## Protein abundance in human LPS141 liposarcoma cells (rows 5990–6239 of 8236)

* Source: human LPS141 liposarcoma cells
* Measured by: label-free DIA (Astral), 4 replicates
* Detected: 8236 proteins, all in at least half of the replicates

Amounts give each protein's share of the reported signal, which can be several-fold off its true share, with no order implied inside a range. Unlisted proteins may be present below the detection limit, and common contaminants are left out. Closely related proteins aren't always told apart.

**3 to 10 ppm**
ABHD6 (Monoacylglycerol lipase ABHD6); ACVR1 (Activin receptor type-1); ALG10/ALG10B (Dol-P-Glc:Glc(2)Man(9)GlcNAc(2)-PP-Dol alpha-1,2-glucosyltransferase); ALKBH7 (Alpha-ketoglutarate-dependent dioxygenase alkB homolog 7, mitochondrial); AMMECR1L (AMMECR1-like protein); AP4S1 (AP-4 complex subunit sigma-1); APBA2 (Amyloid-beta A4 precursor protein-binding family A member 2); APOBEC3F (DNA dC->dU-editing enzyme APOBEC-3F); ARID4A (AT-rich interactive domain-containing protein 4A); ARL13B (ADP-ribosylation factor-like protein 13B); ASDURF (ASNSD1 upstream open reading frame protein); ASXL1 (Polycomb group protein ASXL1); ATRIP (ATR-interacting protein); ATXN7 (Ataxin-7).
BBX (HMG box transcription factor BBX); BCL11A (BCL11 transcription factor A); BEND3 (BEN domain-containing protein 3); BLTP3B (Bridge-like lipid transfer protein family member 3B); BORCS6 (BLOC-1-related complex subunit 6); BRD7 (Bromodomain-containing protein 7); BRMS1 (Breast cancer metastasis-suppressor 1); BRMS1L (Breast cancer metastasis-suppressor 1-like protein); BUB1 (Mitotic checkpoint serine/threonine-protein kinase BUB1); C3orf38 (Uncharacterized protein C3orf38); C5orf24 (UPF0461 protein C5orf24); C7orf25 (UPF0415 protein C7orf25); CACUL1 (CDK2-associated and cullin domain-containing protein 1); CADM1 (Cell adhesion molecule 1).
CAMK1 (Calcium/calmodulin-dependent protein kinase type 1); CCDC117 (Coiled-coil domain-containing protein 117); CCNE2 (G1/S-specific cyclin-E2); CCP110 (Centriolar coiled-coil protein of 110 kDa); CDK3 (Cyclin-dependent kinase 3); CDK5RAP2 (CDK5 regulatory subunit-associated protein 2); CENPL (Centromere protein L); CEP152 (Centrosomal protein of 152 kDa); CEP192 (Centrosomal protein of 192 kDa); CHD9 (Chromodomain-helicase-DNA-binding protein 9); CIAO3 (Cytosolic iron-sulfur assembly component 3); CLCNKB (Chloride channel protein ClC-Kb); CLEC16A (Protein CLEC16A); CLIC6 (Chloride intracellular channel protein 6).
CLSTN1 (Calsyntenin-1); CNOT8 (CCR4-NOT transcription complex subunit 8); CRADD (Death domain-containing protein CRADD); CRELD1 (Protein disulfide isomerase CRELD1); CRYL1 (Lambda-crystallin homolog); CTU2 (Cytoplasmic tRNA 2-thiolation protein 2); CUX2 (Homeobox protein cut-like 2); CXXC1 (CXXC-type zinc finger protein 1); CYSTM1 (Cysteine-rich and transmembrane domain-containing protein 1); DCLK1 (Serine/threonine-protein kinase DCLK1); DENND4C (DENN domain-containing protein 4C); DESI1 (Desumoylating isopeptidase 1); DHRS13 (Dehydrogenase/reductase SDR family member 13); DMXL1 (DmX-like protein 1).
DNAJC30 (DnaJ homolog subfamily C member 30, mitochondrial); DOK1 (Docking protein 1); DPY19L3 (Protein C-mannosyl-transferase DPY19L3); DYNC2I2 (Cytoplasmic dynein 2 intermediate chain 2); E2F4 (Transcription factor E2F4); ECM1 (Extracellular matrix protein 1); EDRF1 (Erythroid differentiation-related factor 1); EHD3 (EH domain-containing protein 3); ELOVL7 (Very long chain fatty acid elongase 7); EMSY (BRCA2-interacting transcriptional repressor EMSY); ENPP1 (Ectonucleotide pyrophosphatase/phosphodiesterase family member 1); ERCC6 (DNA excision repair protein ERCC-6); ETV3 (ETS translocation variant 3); EVI5 (Ecotropic viral integration site 5 protein homolog).
EVI5L (EVI5-like protein); FAM168A (Protein FAM168A); FAM83G (Protein FAM83G); FARP2 (FERM, ARHGEF and pleckstrin domain-containing protein 2); FASTKD1 (FAST kinase domain-containing protein 1, mitochondrial); FBXL20 (F-box/LRR-repeat protein 20); FBXW11 (F-box/WD repeat-containing protein 11); FLVCR1 (Choline/ethanolamine transporter FLVCR1); FMNL2 (Formin-like protein 2); FRMD4A (FERM domain-containing protein 4A); GBP4 (Guanylate-binding protein 4); GDE1 (Glycerophosphodiester phosphodiesterase 1); GPN3 (GPN-loop GTPase 3); GPRIN1 (G protein-regulated inducer of neurite outgrowth 1).
GRAMD4 (GRAM domain-containing protein 4); GRK6 (G protein-coupled receptor kinase 6); GXYLT2 (Glucoside xylosyltransferase 2); HELZ2 (3'-5' exoribonuclease HELZ2); HOXB7 (Homeobox protein Hox-B7); HYI (Putative hydroxypyruvate isomerase); ICMT (Protein-S-isoprenylcysteine O-methyltransferase); ID1 (DNA-binding protein inhibitor ID-1); IFIT3 (Interferon-induced protein with tetratricopeptide repeats 3); IFT74 (Intraflagellar transport protein 74 homolog); IKZF4 (Zinc finger protein Eos); INPP5A (Inositol polyphosphate-5-phosphatase A); ISCA1 (Iron-sulfur cluster assembly 1 homolog, mitochondrial); ISY1 (Pre-mRNA-splicing factor ISY1 homolog).
KANK1 (KN motif and ankyrin repeat domain-containing protein 1); KCNMA1 (Calcium-activated potassium channel subunit alpha-1); KCTD14 (BTB/POZ domain-containing protein KCTD14); KCTD3 (BTB/POZ domain-containing protein KCTD3); KDM4A (Lysine-specific demethylase 4A); KIF13A (Kinesin-like protein KIF13A); KIF18B (Kinesin-like protein KIF18B); KIFAP3 (Kinesin-associated protein 3); KLHDC3 (Kelch domain-containing protein 3); LONP2 (Lon protease homolog 2, peroxisomal); LRRC14 (Leucine-rich repeat-containing protein 14); LTBR (Tumor necrosis factor receptor superfamily member 3); MAN1A1 (Mannosyl-oligosaccharide 1,2-alpha-mannosidase IA); MANEA (Glycoprotein endo-alpha-1,2-mannosidase).
MCC (Colorectal mutant cancer protein); MCM10 (Protein MCM10 homolog); MED13L (Mediator of RNA polymerase II transcription subunit 13-like); MED25 (Mediator of RNA polymerase II transcription subunit 25); MELTF (Melanotransferrin); MFAP2 (Microfibrillar-associated protein 2); MGA (MAX gene-associated protein); Mgu (Uroporphyrinogen-III synthase); MIF4GD (MIF4G domain-containing protein); MIS12 (Protein MIS12 homolog); MND1 (Meiotic nuclear division protein 1 homolog); MOCOS (Molybdenum cofactor sulfurase); MOSPD1 (Motile sperm domain-containing protein 1); MRAS (Ras-related protein M-Ras).
MTMR3 (Phosphatidylinositol-3,5-bisphosphate 3-phosphatase MTMR3); MTNAP1 (Mitochondrial nucleoid-associated protein 1); MTX3 (Metaxin-3); NABP2 (SOSS complex subunit B1); NAGLU (Alpha-N-acetylglucosaminidase); NCOA7 (Nuclear receptor coactivator 7); NECTIN1 (Nectin-1); NHEJ1 (Non-homologous end-joining factor 1); NKIRAS1 (NF-kappa-B inhibitor-interacting Ras-like protein 1); NOCT (Nocturnin); NOTCH2 (Neurogenic locus notch homolog protein 2); NTHL1 (Endonuclease III-like protein 1); OIP5 (Protein Mis18-beta); OSBPL2 (Oxysterol-binding protein-related protein 2).
OXSM (3-oxoacyl-[acyl-carrier-protein] synthase, mitochondrial); PACC1 (Proton-activated chloride channel); PARL (Presenilin-associated rhomboid-like protein, mitochondrial); PARVB (Beta-parvin); PDSS1 (All trans-polyprenyl-diphosphate synthase PDSS1); PEDS1 (Plasmanylethanolamine desaturase 1); PEX6 (Peroxisomal ATPase PEX6); PIAS2 (E3 SUMO-protein ligase PIAS2); PIK3R2 (Phosphatidylinositol 3-kinase regulatory subunit beta); PIP4K2B (Phosphatidylinositol 5-phosphate 4-kinase type-2 beta); PKP4 (Plakophilin-4); PLCB4 (1-phosphatidylinositol 4,5-bisphosphate phosphodiesterase beta-4); PLEKHG3 (Pleckstrin homology domain-containing family G member 3); PMM1 (Phosphomannomutase 1).
POLR1H (DNA-directed RNA polymerase I subunit RPA12); PPP1R14C (Protein phosphatase 1 regulatory subunit 14C); PPP1R3D (Protein phosphatase 1 regulatory subunit 3D); PRDM10 (PR domain zinc finger protein 10); PRKAB2 (5'-AMP-activated protein kinase subunit beta-2); PRKAR2B (cAMP-dependent protein kinase type II-beta regulatory subunit); PRKD2 (Serine/threonine-protein kinase D2); PRMT9 (Protein arginine N-methyltransferase 9); PRSS23 (Serine protease 23); PTGR2 (Prostaglandin reductase 2); PTPN13 (Tyrosine-protein phosphatase non-receptor type 13); RAB5IF (GEL complex subunit OPTI); RABL2A/RABL2B (Rab-like protein 2A); RASA2 (Ras GTPase-activating protein 2).
RBMS3 (RNA-binding motif, single-stranded-interacting protein 3); RC3H1 (Roquin-1); RCCD1 (RCC1 domain-containing protein 1); RCE1 (CAAX prenyl protease 2); RFX5 (DNA-binding protein RFX5); RHOT1 (Mitochondrial Rho GTPase 1); RMI2 (RecQ-mediated genome instability protein 2); RNF168 (E3 ubiquitin-protein ligase RNF168); RNF4 (E3 ubiquitin-protein ligase RNF4); RNF41 (E3 ubiquitin-protein ligase NRDP1); ROR2 (Tyrosine-protein kinase transmembrane receptor ROR2); RREB1 (Ras-responsive element-binding protein 1); RSPRY1 (RING finger and SPRY domain-containing protein 1); RYBP (RING1 and YY1-binding protein).
SAP30L (Histone deacetylase complex subunit SAP30L); SCLT1 (Sodium channel and clathrin linker 1); SELENOO (Protein adenylyltransferase SelO, mitochondrial); SEMA7A (Semaphorin-7A); SERINC3 (Serine incorporator 3); SETDB2 (Histone-lysine N-methyltransferase SETDB2); SFR1 (Swi5-dependent recombination DNA repair protein 1 homolog); SFT2D3 (Vesicle transport protein SFT2C); SGK3 (Serine/threonine-protein kinase Sgk3); SGMS1 (Phosphatidylcholine:ceramide cholinephosphotransferase 1); SH3PXD2A (SH3 and PX domain-containing protein 2A); SHQ1 (Protein SHQ1 homolog); SIPA1L3 (Signal-induced proliferation-associated 1-like protein 3); SIVA1 (Apoptosis regulatory protein Siva).
SKA3 (Spindle and kinetochore-associated protein 3); SLC25A25 (Mitochondrial adenyl nucleotide antiporter SLC25A25); SLC5A3 (Sodium/myo-inositol cotransporter); SNAPC1 (snRNA-activating protein complex subunit 1); SNX14 (Sorting nexin-14); SNX30 (Sorting nexin-30); SP140L (Nuclear body protein SP140-like protein); SPG11 (Spatacsin); SPOP (Speckle-type POZ protein); SPPL2A (Signal peptide peptidase-like 2A); SSH3 (Protein phosphatase Slingshot homolog 3); ST7 (Suppressor of tumorigenicity 7 protein); STC2 (Stanniocalcin-2); STK17A (Serine/threonine-protein kinase 17A).
SUMO1 (Small ubiquitin-related modifier 1); SV2A (Synaptic vesicle glycoprotein 2A); SZT2 (KICSTOR complex protein SZT2); TANC2 (Protein TANC2); TEFM (Transcription elongation factor, mitochondrial); TERF1 (Telomeric repeat-binding factor 1); TFAP2D (Transcription factor AP-2-delta); TM7SF3 (Transmembrane 7 superfamily member 3); TMEM101 (Transmembrane protein 101); TMEM184C (Transmembrane protein 184C); TMEM259 (Membralin); TMEM59 (Transmembrane protein 59); TMEM87B (Transmembrane protein 87B); TNFAIP3 (Tumor necrosis factor alpha-induced protein 3).
TREX1 (Three-prime repair exonuclease 1); TRIM2 (Tripartite motif-containing protein 2); TRIM3 (Tripartite motif-containing protein 3); TRIM37 (E3 ubiquitin-protein ligase TRIM37); TRIT1 (tRNA dimethylallyltransferase); TSC22D4 (TSC22 domain family protein 4); TSEN2 (tRNA-splicing endonuclease subunit Sen2); TTC13 (Tetratricopeptide repeat protein 13); TTC28 (Tetratricopeptide repeat protein 28); TTPAL (Alpha-tocopherol transfer protein-like); TXNL4B (Thioredoxin-like protein 4B); USP54 (Ubiquitin carboxyl-terminal hydrolase 54); VEPH1 (Ventricular zone-expressed PH domain-containing protein homolog 1); WDR59 (GATOR2 complex protein WDR59).
WDR7 (WD repeat-containing protein 7); WWP2 (NEDD4-like E3 ubiquitin-protein ligase WWP2); ZBTB10 (Zinc finger and BTB domain-containing protein 10); ZBTB33 (Transcriptional regulator Kaiso); ZC3H8 (Zinc finger CCCH domain-containing protein 8); ZDHHC13 (Palmitoyltransferase ZDHHC13); ZFAND5 (AN1-type zinc finger protein 5); ZNF131 (Zinc finger protein 131); ZNF316 (Zinc finger protein 316); ZNF462 (Zinc finger protein 462); ZNF740 (Zinc finger protein 740); ZSWIM8 (Zinc finger SWIM domain-containing protein 8).